NAD(P)H-hydrate epimerase (NAXE), Bos taurus

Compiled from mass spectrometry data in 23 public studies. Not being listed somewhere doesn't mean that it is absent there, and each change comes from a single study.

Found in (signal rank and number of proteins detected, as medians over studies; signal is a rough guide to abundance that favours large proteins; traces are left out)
- rumen wall; rank 42 of 560 (1 study)
- liver; rank 100 of 720 (1 study)
- submandibular gland; rank 380 of 3100 (1 study)
- granulosa cells; rank 650 of 4100 (1 study)
- kidney; rank 740 of 5200 (1 study)
- sperm; rank 560 of 1700 (3 studies, 380 to 740)
- oocytes; rank 410 of 840 (1 study)
- rumen epithelium; rank 830 of 3000 (1 study)
- vitreous humor; rank 560 of 1200 (1 study)
- cerebral cortex; rank 620 of 1200 (1 study)
- skeletal muscle; rank 570 of 940 (1 study)
- 4-6 cell embryo; rank 770 of 1600 (1 study)
- anterior pituitary; rank 1200 of 3800 (1 study)
- endometrial epithelial cells; rank 820 of 1700 (1 study)
- MDBK cells; rank 1100 of 3100 (1 study)
- MDBK cells (Bos taurus with Caprine alphaherpesvirus 1); rank 1100 of 3100 (1 study)
- 8-12 cell embryo; rank 830 of 1600 (1 study)
- embryo; rank 870 of 1700 (1 study)
- testis; rank 1500 of 4400 (1 study)
- arcuate nucleus; rank 1600 of 4300 (1 study)
- corpus luteum; rank 1200 of 1700 (1 study)
- blastocyst; rank 1300 of 2000 (1 study)
- cumulus cells; rank 1500 of 2100 (1 study)
- myoblasts; rank 3000 of 4800 (1 study)

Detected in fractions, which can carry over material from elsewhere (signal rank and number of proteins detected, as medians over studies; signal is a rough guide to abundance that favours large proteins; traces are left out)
- heart, mitochondria; rank 320 of 3500 (1 study)

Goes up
- corpus luteum of German Fleckvieh dairy cows | estrous cycle day 8-12 vs day 5-7 | 1.5× (n=8)
- corpus luteum of German Fleckvieh dairy cows | pregnancy month >7 vs month 1-2 | 1.7× (n=8)
- primary bovine myoblast lines derived from skeletal muscle and expanded in culture | conventional differentiation medium vs undifferentiated myoblasts in myoblast medium | 1.9× (n=2)